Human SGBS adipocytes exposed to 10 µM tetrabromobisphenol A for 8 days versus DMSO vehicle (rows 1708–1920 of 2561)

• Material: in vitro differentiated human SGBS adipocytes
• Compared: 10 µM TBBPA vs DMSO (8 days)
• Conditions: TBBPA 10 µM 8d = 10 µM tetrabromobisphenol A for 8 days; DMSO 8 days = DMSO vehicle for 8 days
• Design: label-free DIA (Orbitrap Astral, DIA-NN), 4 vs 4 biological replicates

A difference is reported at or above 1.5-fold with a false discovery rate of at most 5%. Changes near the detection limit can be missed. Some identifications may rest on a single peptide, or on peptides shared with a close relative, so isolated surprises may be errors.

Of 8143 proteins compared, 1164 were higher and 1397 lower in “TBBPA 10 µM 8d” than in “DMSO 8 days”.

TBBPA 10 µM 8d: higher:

| Gene name | Protein name | Fold | Consistent replicates | q |
| --- | --- | --- | --- | --- |
| DDX18 | ATP-dependent RNA helicase DDX18 | 1.7x | 4/4 | 8e-05 |
| SPTY2D1 | Protein SPT2 homolog | 1.7x | 4/4 | 0.0002 |
| GPNMB | Transmembrane glycoprotein NMB | 1.7x | 4/4 | 0.0002 |
| TOP2B | DNA topoisomerase 2-beta | 1.7x | 4/4 | 0.01 |
| SLC30A9 | Proton-coupled zinc antiporter SLC30A9, mitochondrial | 1.7x | 4/4 | 3e-06 |
| EMC3 | ER membrane protein complex subunit 3 | 1.7x | 4/4 | 7e-06 |
| SEPHS2 | Selenide, water dikinase 2 | 1.7x | 4/4 | 3e-05 |
| LMNB2 | Lamin-B2 | 1.7x | 4/4 | 2e-06 |
| C1QBP | Complement component 1 Q subcomponent-binding protein, mitochondrial | 1.7x | 4/4 | 0.03 |
| EMC4 | ER membrane protein complex subunit 4 | 1.7x | 4/4 | 2e-06 |
| COX5A | Cytochrome c oxidase subunit 5A, mitochondrial | 1.7x | 4/4 | 0.0008 |
| NAGK | N-acetyl-D-glucosamine kinase | 1.7x | 4/4 | 4e-06 |
| PPP1R9A | Neurabin-1 | 1.7x | 4/4 | 0.0009 |
| ALDH3A2 | Aldehyde dehydrogenase family 3 member A2 | 1.7x | 4/4 | 8e-06 |
| RIPK2 | Receptor-interacting serine/threonine-protein kinase 2 | 1.7x | 4/4 | 0.0001 |
| TP53BP1 | TP53-binding protein 1 | 1.7x | 4/4 | 0.002 |
| CPNE7 | Copine-7 | 1.7x | 4/4 | 0.009 |
| GSTO1 | Glutathione S-transferase omega-1 | 1.7x | 4/4 | 5e-05 |
| FAM114A2 | Protein FAM114A2 | 1.7x | 4/4 | 4e-06 |
| RIOK3 | Serine/threonine-protein kinase RIO3 | 1.7x | 4/4 | 6e-05 |
| ANXA7 | Annexin A7 | 1.7x | 4/4 | 2e-05 |
| SRI | Sorcin | 1.7x | 4/4 | 0.007 |
| DDX27 | Probable ATP-dependent RNA helicase DDX27 | 1.7x | 4/4 | 7e-06 |
| KCNAB2 | Voltage-gated potassium channel subunit beta-2 | 1.7x | 4/4 | 0.03 |
| RRAGB | Ras-related GTP-binding protein B | 1.7x | 4/4 | 4e-06 |
| ABCB6 | ATP-binding cassette sub-family B member 6 | 1.7x | 4/4 | 4e-06 |
| GNL2 | Nucleolar GTP-binding protein 2 | 1.7x | 4/4 | 0.0004 |
| GBA1 | Lysosomal acid glucosylceramidase | 1.7x | 4/4 | 1e-05 |
| CNIH1 | Protein cornichon homolog 1 | 1.7x | 4/4 | 0.002 |
| VTI1A | Vesicle transport through interaction with t-SNAREs homolog 1A | 1.7x | 4/4 | 8e-05 |
| CIAO2A | Cytosolic iron-sulfur assembly component 2A | 1.7x | 4/4 | 0.001 |
| CDK5RAP3 | CDK5 regulatory subunit-associated protein 3 | 1.7x | 4/4 | 1e-05 |
| CUTA | Protein CutA | 1.7x | 4/4 | 0.001 |
| PAFAH1B3 | Platelet-activating factor acetylhydrolase IB subunit alpha1 | 1.7x | 4/4 | 0.02 |
| EFHD2 | EF-hand domain-containing protein D2 | 1.7x | 4/4 | 0.0001 |
| DHX40 | Probable ATP-dependent RNA helicase DHX40 | 1.7x | 4/4 | 0.02 |
| LGALS3BP | Galectin-3-binding protein | 1.7x | 4/4 | 2e-05 |
| GYS1 | Glycogen [starch] synthase, muscle | 1.7x | 4/4 | 2e-05 |
| LSM6 | U6 snRNA-associated Sm-like protein LSm6 | 1.7x | 4/4 | 0.003 |
| PLGRKT | Plasminogen receptor (KT) | 1.7x | 4/4 | 1e-05 |
| SMPD2 | Sphingomyelin phosphodiesterase 2 | 1.7x | 4/4 | 0.04 |
| MINDY3 | Ubiquitin carboxyl-terminal hydrolase MINDY-3 | 1.7x | 4/4 | 0.004 |
| RNPS1 | RNA-binding protein with serine-rich domain 1 | 1.7x | 4/4 | 2e-05 |
| SLC25A12 | Electrogenic aspartate/glutamate antiporter SLC25A12, mitochondrial | 1.7x | 4/4 | 4e-05 |
| FECH | Ferrochelatase, mitochondrial | 1.7x | 4/4 | 5e-05 |
| CTBS | Di-N-acetylchitobiase | 1.7x | 4/4 | 0.0002 |
| FBLN5 | Fibulin-5 | 1.7x | 4/4 | 0.02 |
| SRPRB | Signal recognition particle receptor subunit beta | 1.7x | 4/4 | 2e-05 |
| THOC1 | THO complex subunit 1 | 1.7x | 4/4 | 0.02 |
| IFRD2 | Interferon-related developmental regulator 2 | 1.7x | 4/4 | 0.0001 |
| MICAL2 | [F-actin]-monooxygenase MICAL2 | 1.7x | 4/4 | 5e-05 |
| LIN7A | Protein lin-7 homolog A | 1.7x | 4/4 | 0.0004 |
| THOC6 | THO complex subunit 6 | 1.7x | 4/4 | 0.002 |
| NOL11 | Nucleolar protein 11 | 1.7x | 4/4 | 0.005 |
| TMEM209 | Transmembrane protein 209 | 1.7x | 4/4 | 4e-05 |
| ATP5MC3 | ATP synthase F(0) complex subunit C3, mitochondrial | 1.7x | 4/4 | 0.0003 |
| CNN1 | Calponin-1 | 1.7x | 4/4 | 0.0005 |
| GGH | Gamma-glutamyl hydrolase | 1.7x | 4/4 | 5e-06 |
| GNA11 | Guanine nucleotide-binding protein subunit alpha-11 | 1.7x | 4/4 | 6e-05 |
| MAP1B | Microtubule-associated protein 1B | 1.7x | 4/4 | 9e-05 |
| BUD31 | Protein BUD31 homolog | 1.7x | 4/4 | 0.0005 |
| RFT1 | Man(5)GlcNAc(2)-PP-dolichol translocation protein RFT1 | 1.7x | 4/4 | 0.0008 |
| CALCOCO1 | Calcium-binding and coiled-coil domain-containing protein 1 | 1.6x | 4/4 | 5e-05 |
| NR2C2AP | Nuclear receptor 2C2-associated protein | 1.6x | 4/4 | 0.02 |
| TRIM25 | E3 ubiquitin/ISG15 ligase TRIM25 | 1.6x | 4/4 | 1e-05 |
| METAP2 | Methionine aminopeptidase 2 | 1.6x | 4/4 | 1e-05 |
| NQO1 | NAD(P)H dehydrogenase [quinone] 1 | 1.6x | 4/4 | 3e-06 |
| ETFRF1 | Electron transfer flavoprotein regulatory factor 1 | 1.6x | 4/4 | 0.005 |
| WDFY2 | WD repeat and FYVE domain-containing protein 2 | 1.6x | 4/4 | 0.006 |
| KCTD5 | BTB/POZ domain-containing protein KCTD5 | 1.6x | 4/4 | 0.01 |
| DNM1 | Dynamin-1 | 1.6x | 4/4 | 0.02 |
| CCNYL1 | Cyclin-Y-like protein 1 | 1.6x | 4/4 | 0.0003 |
| SEL1L | Protein sel-1 homolog 1 | 1.6x | 4/4 | 0.0003 |
| JAGN1 | Protein jagunal homolog 1 | 1.6x | 4/4 | 0.0001 |
| MMTAG2 | Multiple myeloma tumor-associated protein 2 | 1.6x | 4/4 | 0.007 |
| SRBD1 | S1 RNA-binding domain-containing protein 1 | 1.6x | 4/4 | 0.0002 |
| RAB8B | Ras-related protein Rab-8B | 1.6x | 4/4 | 2e-06 |
| TMED4 | Transmembrane emp24 domain-containing protein 4 | 1.6x | 4/4 | 3e-05 |
| COX20 | Cytochrome c oxidase assembly protein COX20, mitochondrial | 1.6x | 4/4 | 0.0004 |
| EMC6 | ER membrane protein complex subunit 6 | 1.6x | 4/4 | 0.0002 |
| F11R | Junctional adhesion molecule A | 1.6x | 4/4 | 3e-05 |
| SARS1 | Serine--tRNA ligase, cytoplasmic | 1.6x | 4/4 | 2e-05 |
| CLIP1 | CAP-Gly domain-containing linker protein 1 | 1.6x | 4/4 | 8e-06 |
| WRAP53 | Telomerase Cajal body protein 1 | 1.6x | 4/4 | 0.008 |
| TMED9 | Transmembrane emp24 domain-containing protein 9 | 1.6x | 4/4 | 0.0007 |
| SFXN3 | Sideroflexin-3 | 1.6x | 4/4 | 2e-05 |
| TMEM65 | Transmembrane protein 65 | 1.6x | 4/4 | 0.005 |
| DNAAF9 | Dynein axonemal assembly factor 9 | 1.6x | 4/4 | 0.03 |
| LSG1 | Large subunit GTPase 1 homolog | 1.6x | 4/4 | 7e-06 |
| HSCB | Iron-sulfur cluster co-chaperone protein HscB | 1.6x | 4/4 | 0.0002 |
| BAX | Apoptosis regulator BAX | 1.6x | 4/4 | 5e-05 |
| GABARAPL1 | Gamma-aminobutyric acid receptor-associated protein-like 1 | 1.6x | 4/4 | 0.02 |
| TMEM192 | Transmembrane protein 192 | 1.6x | 4/4 | 2e-05 |
| IMPDH2 | Inosine-5'-monophosphate dehydrogenase 2 | 1.6x | 4/4 | 3e-06 |
| DCP2 | m7GpppN-mRNA hydrolase | 1.6x | 4/4 | 0.007 |
| HTATIP2 | Protein HTATIP2 | 1.6x | 4/4 | 1e-05 |
| ARMCX3 | Armadillo repeat-containing X-linked protein 3 | 1.6x | 4/4 | 0.0001 |
| TEX264 | Testis-expressed protein 264 | 1.6x | 4/4 | 1e-05 |
| IPO5 | Importin-5 | 1.6x | 4/4 | 7e-05 |
| TIMM17B | Mitochondrial import inner membrane translocase subunit Tim17-B | 1.6x | 4/4 | 7e-05 |
| ISG15 | Ubiquitin-like protein ISG15 | 1.6x | 4/4 | 0.02 |
| UCHL1 | Ubiquitin carboxyl-terminal hydrolase isozyme L1 | 1.6x | 4/4 | 0.008 |
| FAM174A | Membrane protein FAM174A | 1.6x | 4/4 | 0.005 |
| ATP6AP1L | V-type proton ATPase subunit S1-like protein | 1.6x | 2/2 | 0.005 |
| MPDU1 | Mannose-P-dolichol utilization defect 1 protein | 1.6x | 4/4 | 0.0002 |
| ELOF1 | Transcription elongation factor 1 homolog | 1.6x | 4/4 | 0.01 |
| PTP4A1 | Protein tyrosine phosphatase type IVA 1 | 1.6x | 4/4 | 0.004 |

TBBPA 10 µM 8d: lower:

| Gene name | Description | Fold | Consistent replicates | q |
| --- | --- | --- | --- | --- |
| ITPA | Inosine triphosphate pyrophosphatase | 1.8x | 4/4 | 0.0005 |
| SMYD2 | N-lysine methyltransferase SMYD2 | 1.8x | 4/4 | 0.003 |
| KBTBD6 | Kelch repeat and BTB domain-containing protein 6 | 1.8x | 4/4 | 0.001 |
| POMGNT1 | Protein O-linked-mannose beta-1,2-N-acetylglucosaminyltransferase 1 | 1.8x | 4/4 | 2e-05 |
| MRPL57 | Large ribosomal subunit protein mL63 | 1.8x | 4/4 | 0.0002 |
| RRP1B | Ribosomal RNA processing protein 1 homolog B | 1.8x | 4/4 | 5e-05 |
| POGLUT3 | Protein O-glucosyltransferase 3 | 1.8x | 4/4 | 0.0003 |
| TM2D3 | TM2 domain-containing protein 3 | 1.8x | 4/4 | 0.01 |
| ANKRD13B | Ankyrin repeat domain-containing protein 13B | 1.8x | 2/2 | 0.03 |
| CASTOR1 | Cytosolic arginine sensor for mTORC1 subunit 1 | 1.8x | 4/4 | 4e-06 |
| MRPL10 | Large ribosomal subunit protein uL10m | 1.8x | 4/4 | 0.0009 |
| PTK7 | Inactive tyrosine-protein kinase 7 | 1.8x | 4/4 | 0.0002 |
| MARCHF6 | E3 ubiquitin-protein ligase MARCHF6 | 1.8x | 4/4 | 0.0002 |
| COL15A1 | Collagen alpha-1(XV) chain | 1.8x | 4/4 | 6e-05 |
| CRYBG3 | Very large A-kinase anchor protein | 1.8x | 4/4 | 1e-06 |
| PRICKLE2 | Prickle-like protein 2 | 1.8x | 4/4 | 0.0008 |
| RCOR3 | REST corepressor 3 | 1.8x | 4/4 | 0.02 |
| HMG20A | High mobility group protein 20A | 1.8x | 4/4 | 0.007 |
| CRYAB | Alpha-crystallin B chain | 1.8x | 4/4 | 1e-05 |
| PISD | Phosphatidylserine decarboxylase proenzyme, mitochondrial | 1.8x | 4/4 | 0.0001 |
| RFC2 | Replication factor C subunit 2 | 1.8x | 4/4 | 1e-05 |
| MOCS1 | Molybdenum cofactor biosynthesis protein 1 | 1.8x | 4/4 | 3e-05 |
| AKR1C1 | Aldo-keto reductase family 1 member C1 | 1.8x | 4/4 | 0.002 |
| AKR1C2 | Aldo-keto reductase family 1 member C2 | 1.8x | 4/4 | 0.0003 |
| KDM1A | Lysine-specific histone demethylase 1A | 1.8x | 4/4 | 0.0002 |
| FBXW5 | F-box/WD repeat-containing protein 5 | 1.8x | 4/4 | 0.0006 |
| PPP1R14A | Protein phosphatase 1 regulatory subunit 14A | 1.8x | 4/4 | 0.0002 |
| PLXNA4 | Plexin-A4 | 1.8x | 3/3 | 0.007 |
| CXXC1 | CXXC-type zinc finger protein 1 | 1.8x | 4/4 | 0.004 |
| TMCC1 | Transmembrane and coiled-coil domains protein 1 | 1.8x | 4/4 | 0.0001 |
| EGLN1 | Egl nine homolog 1 | 1.8x | 4/4 | 0.0001 |
| MAD2L1BP | MAD2L1-binding protein | 1.8x | 4/4 | 0.02 |
| NDUFA6 | NADH dehydrogenase [ubiquinone] 1 alpha subcomplex subunit 6 | 1.8x | 4/4 | 0.0002 |
| MRPS10 | Small ribosomal subunit protein uS10m | 1.8x | 4/4 | 4e-05 |
| STK32C | Serine/threonine-protein kinase 32C | 1.8x | 4/4 | 0.0001 |
| PIK3R3 | Phosphatidylinositol 3-kinase regulatory subunit gamma | 1.8x | 2/2 | 0.04 |
| PYGL | Glycogen phosphorylase, liver form | 1.8x | 4/4 | 1e-05 |
| FAR2 | Fatty acyl-CoA reductase 2 | 1.8x | 4/4 | 0.003 |
| ATF2 | Cyclic AMP-dependent transcription factor ATF-2 | 1.8x | 4/4 | 0.03 |
| ATM | Serine-protein kinase ATM | 1.8x | 4/4 | 5e-05 |
| RBM24 | RNA-binding protein 24 | 1.8x | 4/4 | 0.002 |
| CRTC1 | CREB-regulated transcription coactivator 1 | 1.8x | 4/4 | 0.0002 |
| FOXRED1 | FAD-dependent oxidoreductase domain-containing protein 1 | 1.8x | 4/4 | 4e-05 |
| SENP6 | Sentrin-specific protease 6 | 1.8x | 3/3 | 0.02 |
| CDKN1A | Cyclin-dependent kinase inhibitor 1 | 1.8x | 4/4 | 0.0002 |
| ECHDC1 | Ethylmalonyl-CoA decarboxylase | 1.8x | 4/4 | 5e-06 |
| TNIP2 | TNFAIP3-interacting protein 2 | 1.8x | 2/2 | 0.03 |
| THNSL1 | Threonine synthase-like 1 | 1.8x | 4/4 | 8e-06 |
| PJA1 | E3 ubiquitin-protein ligase Praja-1 | 1.8x | 4/4 | 0.001 |
| TMEM175 | Endosomal/lysosomal proton channel TMEM175 | 1.8x | 4/4 | 0.001 |
| USP33 | Ubiquitin carboxyl-terminal hydrolase 33 | 1.8x | 4/4 | 8e-05 |
| FBXO3 | F-box only protein 3 | 1.8x | 4/4 | 0.0002 |
| PDK1 | [Pyruvate dehydrogenase (acetyl-transferring)] kinase isozyme 1, mitochondrial | 1.8x | 4/4 | 0.0002 |
| GAS2L1 | GAS2-like protein 1 | 1.8x | 4/4 | 3e-05 |
| HDAC3 | Histone deacetylase 3 | 1.8x | 4/4 | 0.007 |
| ALDOA | Fructose-bisphosphate aldolase A | 1.8x | 4/4 | 2e-05 |
| SMG7 | Nonsense-mediated mRNA decay factor SMG7 | 1.8x | 4/4 | 0.003 |
| EEPD1 | Endonuclease/exonuclease/phosphatase family domain-containing protein 1 | 1.8x | 4/4 | 0.0003 |
| SPOCK1 | Testican-1 | 1.8x | 4/4 | 2e-05 |
| DCBLD2 | Discoidin, CUB and LCCL domain-containing protein 2 | 1.8x | 4/4 | 0.003 |
| MINK1 | Misshapen-like kinase 1 | 1.8x | 4/4 | 1e-05 |
| IRF2BP2 | Interferon regulatory factor 2-binding protein 2 | 1.8x | 4/4 | 0.007 |
| POLR2B | DNA-directed RNA polymerase II subunit RPB2 | 1.8x | 4/4 | 2e-06 |
| UBL5 | Ubiquitin-like protein 5 | 1.8x | 4/4 | 2e-05 |
| TLE1 | Transducin-like enhancer protein 1 | 1.8x | 4/4 | 0.003 |
| TMEM62 | Transmembrane protein 62 | 1.8x | 4/4 | 0.008 |
| NDUFA2 | NADH dehydrogenase [ubiquinone] 1 alpha subcomplex subunit 2 | 1.8x | 4/4 | 0.0003 |
| NDRG3 | Protein NDRG3 | 1.8x | 4/4 | 0.0004 |
| EPM2AIP1 | EPM2A-interacting protein 1 | 1.8x | 4/4 | 3e-05 |
| NUDT6 | Nucleoside diphosphate-linked moiety X motif 6 | 1.8x | 4/4 | 0.0002 |
| NDUFAF7 | Protein arginine methyltransferase NDUFAF7, mitochondrial | 1.8x | 4/4 | 2e-05 |
| ATF7 | Cyclic AMP-dependent transcription factor ATF-7 | 1.8x | 4/4 | 0.0007 |
| NOL3 | Nucleolar protein 3 | 1.8x | 4/4 | 0.01 |
| ZC3H12A | Endoribonuclease ZC3H12A | 1.8x | 4/4 | 0.002 |
| ZBTB7A | Zinc finger and BTB domain-containing protein 7A | 1.8x | 4/4 | 0.001 |
| SLC4A4 | Electrogenic sodium bicarbonate cotransporter 1 | 1.8x | 4/4 | 0.0001 |
| TOM1L2 | TOM1-like protein 2 | 1.8x | 4/4 | 9e-06 |
| TNS3 | Tensin-3 | 1.8x | 4/4 | 4e-05 |
| RBM4B | RNA-binding protein 4B | 1.8x | 4/4 | 0.008 |
| KIF1B | Kinesin-like protein KIF1B | 1.8x | 4/4 | 7e-06 |
| NKIRAS1 | NF-kappa-B inhibitor-interacting Ras-like protein 1 | 1.8x | 4/4 | 3e-05 |
| TMEM67 | Meckelin | 1.8x | 3/3 | 0.04 |
| EHBP1L1 | EH domain-binding protein 1-like protein 1 | 1.8x | 4/4 | 2e-05 |
| HDAC1 | Histone deacetylase 1 | 1.8x | 4/4 | 0.0001 |
| TJP2 | Tight junction protein 2 | 1.8x | 4/4 | 7e-06 |
| CAPG | Macrophage-capping protein | 1.8x | 4/4 | 2e-05 |
| DNAJC16 | DnaJ homolog subfamily C member 16 | 1.7x | 4/4 | 2e-05 |
| WDTC1 | WD and tetratricopeptide repeats protein 1 | 1.7x | 4/4 | 8e-05 |
| METTL13 | eEF1A lysine and N-terminal methyltransferase | 1.7x | 4/4 | 6e-05 |
| MNAT1 | CDK-activating kinase assembly factor MAT1 | 1.7x | 4/4 | 0.002 |
| GTPBP10 | GTP-binding protein 10 | 1.7x | 4/4 | 2e-05 |
| LRRC20 | Leucine-rich repeat-containing protein 20 | 1.7x | 4/4 | 0.008 |
| KPNA5 | Importin subunit alpha-6 | 1.7x | 4/4 | 0.006 |
| GTF2E1 | General transcription factor IIE subunit 1 | 1.7x | 4/4 | 0.0003 |
| CAP2 | Adenylyl cyclase-associated protein 2 | 1.7x | 4/4 | 2e-06 |
| MPST | 3-mercaptopyruvate sulfurtransferase | 1.7x | 4/4 | 6e-05 |
| DUSP23 | Dual specificity protein phosphatase 23 | 1.7x | 4/4 | 2e-05 |
| R3HDM2 | R3H domain-containing protein 2 | 1.7x | 4/4 | 0.04 |
| LTBR | Tumor necrosis factor receptor superfamily member 3 | 1.7x | 4/4 | 0.009 |
| TBL1XR1 | F-box-like/WD repeat-containing protein TBL1XR1 | 1.7x | 4/4 | 9e-06 |
| PDZRN3 | E3 ubiquitin-protein ligase PDZRN3 | 1.7x | 4/4 | 0.003 |
| LAMA2 | Laminin subunit alpha-2 | 1.7x | 4/4 | 0.001 |
| PHF6 | PHD finger protein 6 | 1.7x | 4/4 | 0.002 |
| PTCD3 | Small ribosomal subunit protein mS39 | 1.7x | 4/4 | 5e-06 |
| CUL7 | Cullin-7 | 1.7x | 4/4 | 2e-05 |
| DMXL2 | DmX-like protein 2 | 1.7x | 4/4 | 6e-05 |